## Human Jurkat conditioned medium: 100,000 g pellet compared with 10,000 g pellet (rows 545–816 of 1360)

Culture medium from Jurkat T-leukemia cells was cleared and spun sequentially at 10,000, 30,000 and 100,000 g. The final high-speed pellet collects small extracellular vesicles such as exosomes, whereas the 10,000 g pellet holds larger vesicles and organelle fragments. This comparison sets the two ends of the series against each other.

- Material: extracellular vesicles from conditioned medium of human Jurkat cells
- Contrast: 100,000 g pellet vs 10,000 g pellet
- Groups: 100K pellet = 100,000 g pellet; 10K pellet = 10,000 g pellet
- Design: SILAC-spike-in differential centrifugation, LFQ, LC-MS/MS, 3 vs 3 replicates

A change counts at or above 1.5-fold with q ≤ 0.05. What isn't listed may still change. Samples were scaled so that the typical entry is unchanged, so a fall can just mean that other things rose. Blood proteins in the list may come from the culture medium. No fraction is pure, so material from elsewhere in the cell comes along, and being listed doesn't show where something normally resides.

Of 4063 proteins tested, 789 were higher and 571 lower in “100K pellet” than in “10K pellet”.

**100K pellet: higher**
gene_name	protein	fold_change	same_direction_in
VPS37B	Vacuolar protein sorting-associated protein 37B	3×	3/3
ATP13A3	Polyamine-transporting ATPase 13A3	3×	3/3
PDE8A	High affinity cAMP-specific and IBMX-insensitive 3',5'-cyclic phosphodiesterase 8A	3×	2/2
PTPRK	Receptor-type tyrosine-protein phosphatase kappa	3×	3/3
RASA3	Ras GTPase-activating protein 3	3×	3/3
PLXNA1	Plexin-A1	3×	3/3
GPA33	Cell surface A33 antigen	3×	3/3
SLC38A5	Sodium-coupled neutral amino acid transporter 5	3×	3/3
RHOH	Rho-related GTP-binding protein RhoH	3×	3/3
CD38	ADP-ribosyl cyclase/cyclic ADP-ribose hydrolase 1	3×	3/3
GNAI3	Guanine nucleotide-binding protein G(i) subunit alpha-3	3×	3/3
CXADR	Coxsackievirus and adenovirus receptor	3×	3/3
LAIR1	Leukocyte-associated immunoglobulin-like receptor 1	3×	3/3
RASAL1	RasGAP-activating-like protein 1	2.9×	3/3
SRC	Proto-oncogene tyrosine-protein kinase Src	2.9×	3/3
CD28	T-cell-specific surface glycoprotein CD28	2.9×	3/3
DCUN1D3	DCN1-like protein 3	2.9×	3/3
RFTN1	Raftlin	2.9×	3/3
CAPN5	Calpain-5	2.9×	3/3
FMNL2	Formin-like protein 2	2.9×	3/3
CLTC	Clathrin heavy chain 1	2.9×	3/3
RECK	Reversion-inducing cysteine-rich protein with Kazal motifs	2.9×	3/3
RAB3D	Ras-related protein Rab-3D	2.9×	3/3
MPP7	MAGUK p55 subfamily member 7	2.9×	3/3
ARPC1A	Actin-related protein 2/3 complex subunit 1A	2.9×	3/3
PRKAG1	5'-AMP-activated protein kinase subunit gamma-1	2.9×	3/3
PLCG2	1-phosphatidylinositol 4,5-bisphosphate phosphodiesterase gamma-2	2.9×	3/3
HLA-B	HLA class I histocompatibility antigen, B alpha chain	2.9×	3/3
ARHGAP4	Rho GTPase-activating protein 4	2.9×	3/3
VAMP7	Vesicle-associated membrane protein 7	2.9×	3/3
RAP2A	Ras-related protein Rap-2a	2.8×	3/3
ECE1	Endothelin-converting enzyme 1	2.8×	3/3
NRAS	GTPase NRas	2.8×	3/3
STX12	Syntaxin-12	2.8×	3/3
TULP3	Tubby-related protein 3	2.8×	3/3
LUC7L	Putative RNA-binding protein Luc7-like 1	2.8×	3/3
PECAM1	Platelet endothelial cell adhesion molecule	2.8×	3/3
NOTCH3	Neurogenic locus notch homolog protein 3	2.8×	3/3
SLC16A7	Monocarboxylate transporter 2	2.8×	3/3
ITGB3	Integrin beta-3	2.8×	3/3
SPRED2	Sprouty-related, EVH1 domain-containing protein 2	2.8×	3/3
IL1RAP	Interleukin-1 receptor accessory protein	2.8×	3/3
JUP	Junction plakoglobin	2.8×	3/3
SEMA4D	Semaphorin-4D	2.8×	3/3
STXBP3	Syntaxin-binding protein 3	2.8×	3/3
HS2ST1	Heparan sulfate 2-O-sulfotransferase 1	2.8×	3/3
RAB29	Ras-related protein Rab-7L1	2.8×	3/3
UBTD2	Ubiquitin domain-containing protein 2	2.8×	3/3
CD48	CD48 antigen	2.8×	3/3
ARPC1B	Actin-related protein 2/3 complex subunit 1B	2.8×	3/3
DDAH2	Putative hydrolase DDAH2	2.8×	3/3
SH3BP2	SH3 domain-binding protein 2	2.8×	3/3
PLEKHB2	Pleckstrin homology domain-containing family B member 2	2.8×	3/3
SPAG1	Sperm-associated antigen 1	2.8×	3/3
ACTR2	Actin-related protein 2	2.8×	3/3
HCLS1	Hematopoietic lineage cell-specific protein	2.8×	3/3
LNPEP	Leucyl-cystinyl aminopeptidase	2.7×	3/3
FAT1	Protocadherin Fat 1	2.7×	3/3
RAB27A	Ras-related protein Rab-27A	2.7×	3/3
PKP4	Plakophilin-4	2.7×	3/3
SLC35E1	Solute carrier family 35 member E1	2.7×	3/3
SLC43A1	Large neutral amino acids transporter small subunit 3	2.7×	3/3
SLC16A1	Monocarboxylate transporter 1	2.7×	3/3
FBXL20	F-box/LRR-repeat protein 20	2.7×	3/3
TRAT1	T-cell receptor-associated transmembrane adapter 1	2.7×	3/3
ZNRF2	E3 ubiquitin-protein ligase ZNRF2	2.7×	3/3
CSK	Tyrosine-protein kinase CSK	2.7×	3/3
FAS	Tumor necrosis factor receptor superfamily member 6	2.7×	3/3
SLC6A6	Sodium- and chloride-dependent taurine transporter	2.7×	3/3
TSG101	Tumor susceptibility gene 101 protein	2.7×	3/3
GRAP2	GRB2-related adapter protein 2	2.7×	3/3
EMB	Embigin	2.7×	3/3
NEDD4	E3 ubiquitin-protein ligase NEDD4	2.7×	3/3
PLCB1	1-phosphatidylinositol 4,5-bisphosphate phosphodiesterase beta-1	2.7×	3/3
CD3E	T-cell surface glycoprotein CD3 epsilon chain	2.7×	3/3
ITM2A	Integral membrane protein 2A	2.7×	3/3
CD2	T-cell surface antigen CD2	2.7×	3/3
KIRREL1	Kin of IRRE-like protein 1	2.7×	3/3
PDCD6IP	Programmed cell death 6-interacting protein	2.7×	3/3
VANGL1	Vang-like protein 1	2.7×	3/3
VPS28	Vacuolar protein sorting-associated protein 28 homolog	2.7×	3/3
RNF149	E3 ubiquitin-protein ligase RNF149	2.7×	3/3
RAB35	Ras-related protein Rab-35	2.7×	3/3
MPZL1	Myelin protein zero-like protein 1	2.7×	3/3
ICAM3	Intercellular adhesion molecule 3	2.7×	3/3
TMEM165	Putative divalent cation/proton antiporter TMEM165	2.7×	3/3
FERMT3	Fermitin family homolog 3	2.7×	3/3
NEDD4L	E3 ubiquitin-protein ligase NEDD4-like	2.7×	2/2
RAP2C	Ras-related protein Rap-2c	2.7×	3/3
CSTF3	Cleavage stimulation factor subunit 3	2.7×	3/3
TBC1D24	TBC1 domain family member 24	2.7×	3/3
CYSTM1	Cysteine-rich and transmembrane domain-containing protein 1	2.7×	3/3
ZFAND2B	AN1-type zinc finger protein 2B	2.7×	3/3
STX2	Syntaxin-2	2.7×	3/3
SNTB1	Beta-1-syntrophin	2.6×	3/3
PACSIN3	Protein kinase C and casein kinase substrate in neurons protein 3	2.6×	3/3
UBXN6	UBX domain-containing protein 6	2.6×	3/3
CD1C	T-cell surface glycoprotein CD1c	2.6×	3/3
SCARB1	Scavenger receptor class B member 1	2.6×	3/3
PSD4	PH and SEC7 domain-containing protein 4	2.6×	3/3
ARPC5	Actin-related protein 2/3 complex subunit 5	2.6×	3/3
SCAMP2	Secretory carrier-associated membrane protein 2	2.6×	3/3
SLC2A3/SLC2A14	Solute carrier family 2, facilitated glucose transporter member 3	2.6×	3/3
CABLES2	CDK5 and ABL1 enzyme substrate 2	2.6×	3/3
THY1	Thy-1 membrane glycoprotein	2.6×	3/3
BTN2A1	Butyrophilin subfamily 2 member A1	2.6×	3/3
PLSCR1	Phospholipid scramblase 1	2.6×	3/3
BMPR1A	Bone morphogenetic protein receptor type-1A	2.6×	3/3
GAB2	GRB2-associated-binding protein 2	2.6×	3/3
LMBRD2	G-protein coupled receptor-associated protein LMBRD2	2.6×	3/3
PARVG	Gamma-parvin	2.6×	3/3
ABR	Active breakpoint cluster region-related protein	2.6×	3/3
HLA-C	HLA class I histocompatibility antigen, C alpha chain	2.6×	3/3
AEBP1	Adipocyte enhancer-binding protein 1	2.6×	3/3
GIMAP5	GTPase IMAP family member 5	2.6×	3/3
ARPC2	Actin-related protein 2/3 complex subunit 2	2.6×	3/3
PELI2	E3 ubiquitin-protein ligase pellino homolog 2	2.6×	3/3
NHERF2	Na(+)/H(+) exchange regulatory cofactor NHE-RF2	2.6×	3/3
SELL	L-selectin	2.6×	3/3
PIK3CB	Phosphatidylinositol 4,5-bisphosphate 3-kinase catalytic subunit beta isoform	2.6×	3/3
GNB2	Guanine nucleotide-binding protein G(I)/G(S)/G(T) subunit beta-2	2.6×	3/3
HOMER1	Homer protein homolog 1	2.6×	3/3
PLEK	Pleckstrin	2.6×	3/3
PTPRE	Receptor-type tyrosine-protein phosphatase epsilon	2.6×	3/3
RAB8A	Ras-related protein Rab-8A	2.6×	3/3
ATP6V0A2	V-type proton ATPase 116 kDa subunit a 2	2.6×	3/3
TMEM50A	Transmembrane protein 50A	2.6×	3/3
OAS2	2'-5'-oligoadenylate synthase 2	2.6×	3/3
NCK2	Cytoplasmic protein NCK2	2.6×	3/3
GLG1	Golgi apparatus protein 1	2.6×	3/3
ICAM1	Intercellular adhesion molecule 1	2.6×	3/3
HYCC1	Hyccin	2.6×	3/3
PI4KA	Phosphatidylinositol 4-kinase alpha	2.6×	3/3
GNAI2	Guanine nucleotide-binding protein G(i) subunit alpha-2	2.5×	3/3
SH3KBP1	SH3 domain-containing kinase-binding protein 1	2.5×	3/3
SELPLG	P-selectin glycoprotein ligand 1	2.5×	3/3

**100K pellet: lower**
gene	name	fold_change	same_direction_in
RPS12	Small ribosomal subunit protein eS12	2.6×	3/3
RTCA	RNA 3'-terminal phosphate cyclase	2.6×	3/3
DDX39A	ATP-dependent RNA helicase DDX39A	2.6×	3/3
SEPTIN8	Septin-8	2.5×	3/3
PGAM5	Serine/threonine-protein phosphatase PGAM5, mitochondrial	2.5×	2/2
KPNA4	Importin subunit alpha-3	2.5×	3/3
TIA1	Cytotoxic granule associated RNA binding protein TIA1	2.5×	3/3
CSNK2B	Casein kinase II subunit beta	2.5×	3/3
HACD3	Very-long-chain (3R)-3-hydroxyacyl-CoA dehydratase 3	2.5×	3/3
WIPI2	WD repeat domain phosphoinositide-interacting protein 2	2.5×	3/3
ETFB	Electron transfer flavoprotein subunit beta	2.5×	3/3
HGH1	Protein HGH1 homolog	2.5×	3/3
ETFA	Electron transfer flavoprotein subunit alpha, mitochondrial	2.5×	3/3
SEC31A	Protein transport protein Sec31A	2.5×	3/3
CALR	Calreticulin	2.5×	3/3
AK2	Adenylate kinase 2, mitochondrial	2.5×	3/3
ANLN	Anillin	2.5×	3/3
LMO7	LIM domain only protein 7	2.4×	3/3
LRRFIP2	Leucine-rich repeat flightless-interacting protein 2	2.4×	3/3
PPP1R9B	Neurabin-2	2.4×	3/3
NAT10	RNA cytidine acetyltransferase	2.4×	3/3
FARSA	Phenylalanine--tRNA ligase alpha subunit	2.4×	3/3
CSNK2A1/CSNK2A3	Casein kinase II subunit alpha	2.4×	3/3
NMT2	Glycylpeptide N-tetradecanoyltransferase 2	2.4×	3/3
PPP1R12A	Protein phosphatase 1 regulatory subunit 12A	2.4×	3/3
RFC1	Replication factor C subunit 1	2.4×	3/3
SEC61B	Protein transport protein Sec61 subunit beta	2.4×	3/3
GYS1	Glycogen [starch] synthase, muscle	2.4×	3/3
YTHDF2	YTH domain-containing family protein 2	2.4×	3/3
TAX1BP3	Tax1-binding protein 3	2.4×	3/3
RBM12	RNA-binding protein 12	2.3×	3/3
PPA2	Inorganic pyrophosphatase 2, mitochondrial	2.3×	3/3
UHRF1	E3 ubiquitin-protein ligase UHRF1	2.3×	3/3
PDIA3	Protein disulfide-isomerase A3	2.3×	3/3
BIRC6	Dual E2 ubiquitin-conjugating enzyme/E3 ubiquitin-protein ligase BIRC6	2.3×	3/3
ASF1A	Histone chaperone ASF1A	2.3×	3/3
YBX3	Y-box-binding protein 3	2.3×	3/3
CCAR1	Cell division cycle and apoptosis regulator protein 1	2.3×	3/3
NUP155	Nuclear pore complex protein Nup155	2.3×	2/2
ZC3H11A	Zinc finger CCCH domain-containing protein 11A	2.3×	3/3
AKAP8L	A-kinase anchor protein 8-like	2.3×	2/2
LAS1L	Ribosomal biogenesis protein LAS1L	2.3×	3/3
HMGN5	High mobility group nucleosome-binding domain-containing protein 5	2.3×	3/3
SET/SETSIP	Protein SET	2.3×	3/3
PMPCA	Mitochondrial-processing peptidase subunit alpha	2.3×	3/3
C7orf25	UPF0415 protein C7orf25	2.3×	3/3
RNASET2	Ribonuclease T2	2.3×	2/2
GSTM2	Glutathione S-transferase Mu 2	2.3×	3/3
FKBP2	Peptidyl-prolyl cis-trans isomerase FKBP2	2.3×	3/3
KIF20B	Kinesin-like protein KIF20B	2.3×	3/3
WTAP	Pre-mRNA-splicing regulator WTAP	2.3×	3/3
RRP1	Ribosomal RNA processing protein 1 homolog A	2.3×	2/2
CTR9	RNA polymerase-associated protein CTR9 homolog	2.3×	3/3
ERO1A	ERO1-like protein alpha	2.3×	2/2
CLPB	Mitochondrial disaggregase	2.3×	2/2
KIF2C	Kinesin-like protein KIF2C	2.3×	3/3
BYSL	Bystin	2.3×	3/3
HSD17B7	3-keto-steroid reductase/17-beta-hydroxysteroid dehydrogenase 7	2.3×	3/3
PRPF6	Pre-mRNA-processing factor 6	2.2×	3/3
FRMPD3	FERM and PDZ domain-containing protein 3	2.2×	3/3
HIP1	Huntingtin-interacting protein 1	2.2×	2/2
STT3A	Dolichyl-diphosphooligosaccharide--protein glycosyltransferase subunit STT3A	2.2×	3/3
HNRNPA2B1	Heterogeneous nuclear ribonucleoproteins A2/B1	2.2×	3/3
G3BP2	Ras GTPase-activating protein-binding protein 2	2.2×	3/3
EIF2B5	Translation initiation factor eIF2B subunit epsilon	2.2×	3/3
UBAP2L	Ubiquitin-associated protein 2-like	2.2×	3/3
AAR2	Protein AAR2 homolog	2.2×	2/2
RFC5	Replication factor C subunit 5	2.2×	3/3
CCDC88C	Protein Daple	2.2×	3/3
WAPL	Wings apart-like protein homolog	2.2×	3/3
MAP3K20	Mitogen-activated protein kinase kinase kinase 20	2.2×	3/3
TXNDC5	Thioredoxin domain-containing protein 5	2.2×	2/2
PDIA4	Protein disulfide-isomerase A4	2.2×	3/3
CSNK2A2	Casein kinase II subunit alpha'	2.2×	3/3
FUNDC2	FUN14 domain-containing protein 2	2.2×	3/3
MAGT1	Dolichyl-diphosphooligosaccharide--protein glycosyltransferase subunit MAGT1	2.2×	3/3
ASCC2	Activating signal cointegrator 1 complex subunit 2	2.2×	3/3
G3BP1	Ras GTPase-activating protein-binding protein 1	2.2×	3/3
GANAB	Neutral alpha-glucosidase AB	2.1×	3/3
SPTAN1	Spectrin alpha chain, non-erythrocytic 1	2.1×	3/3
SNRPB2	U2 small nuclear ribonucleoprotein B''	2.1×	3/3
VIM	Vimentin	2.1×	3/3
ENY2	Transcription and mRNA export factor ENY2	2.1×	2/2
P4HB	Protein disulfide-isomerase	2.1×	3/3
NPM1	Nucleophosmin	2.1×	3/3
DHX16	Pre-mRNA-splicing factor ATP-dependent RNA helicase DHX16	2.1×	3/3
NELFA	Negative elongation factor A	2.1×	2/2
SAE1	SUMO-activating enzyme subunit 1	2.1×	3/3
UBA2	SUMO-activating enzyme subunit 2	2.1×	3/3
NONO	Non-POU domain-containing octamer-binding protein	2.1×	3/3
WRNIP1	ATPase WRNIP1	2.1×	3/3
RPS14	Small ribosomal subunit protein uS11	2.1×	3/3
FUBP3	Far upstream element-binding protein 3	2.1×	3/3
CUTC	Copper homeostasis protein cutC homolog	2.1×	3/3
HOOK3	Protein Hook homolog 3	2.1×	3/3
RPS28	Small ribosomal subunit protein eS28	2.1×	3/3
RBM8A	RNA-binding protein 8A	2.1×	3/3
PES1	Pescadillo homolog	2.1×	3/3
SNUPN	Snurportin-1	2.1×	3/3
POLDIP3	Polymerase delta-interacting protein 3	2.1×	3/3
CCAR2	Cell cycle and apoptosis regulator protein 2	2×	3/3
HSP90B1	Endoplasmin	2×	3/3
HIRIP3	HIRA-interacting protein 3	2×	3/3
HYOU1	Hypoxia up-regulated protein 1	2×	3/3
GTPBP1	GTP-binding protein 1	2×	3/3
SPCS2	Signal peptidase complex subunit 2	2×	3/3
CTNNBL1	Beta-catenin-like protein 1	2×	3/3
HIP1R	Huntingtin-interacting protein 1-related protein	2×	3/3
DBN1	Drebrin	2×	3/3
MYO18A	Unconventional myosin-XVIIIa	2×	3/3
SON	Protein SON	2×	3/3
MRFAP1	MORF4 family-associated protein 1	2×	3/3
GLRX5	Glutaredoxin-related protein 5, mitochondrial	2×	3/3
HDGF	Hepatoma-derived growth factor	2×	3/3
PLEC	Plectin	2×	3/3
RUNX1	Runt-related transcription factor 1	2×	3/3
DR1	Protein Dr1	2×	3/3
HECTD1	E3 ubiquitin-protein ligase HECTD1	2×	3/3
SPTBN1	Spectrin beta chain, non-erythrocytic 1	2×	3/3
ATP2A2	Sarcoplasmic/endoplasmic reticulum calcium ATPase 2	2×	3/3
CEP97	Centrosomal protein of 97 kDa	2×	3/3
GNS	N-acetylglucosamine-6-sulfatase	2×	3/3
RNF40	E3 ubiquitin-protein ligase BRE1B	2×	3/3
SDF2L1	Stromal cell-derived factor 2-like protein 1	2×	2/2
TACC3	Transforming acidic coiled-coil-containing protein 3	2×	3/3
DDRGK1	DDRGK domain-containing protein 1	2×	3/3
HSPA5	Endoplasmic reticulum chaperone BiP	2×	3/3
ZC3H7A	Zinc finger CCCH domain-containing protein 7A	2×	3/3
POLR2E	DNA-directed RNA polymerases I, II, and III subunit RPABC1	1.9×	3/3
MYH10	Myosin-10	1.9×	3/3
KPNB1	Importin subunit beta-1	1.9×	3/3
RABL3	Rab-like protein 3	1.9×	3/3
HNRNPM	Heterogeneous nuclear ribonucleoprotein M	1.9×	3/3
BMS1	Ribosome biogenesis protein BMS1 homolog	1.9×	3/3
PTBP1	Polypyrimidine tract-binding protein 1	1.9×	3/3
DHCR7	7-dehydrocholesterol reductase	1.9×	3/3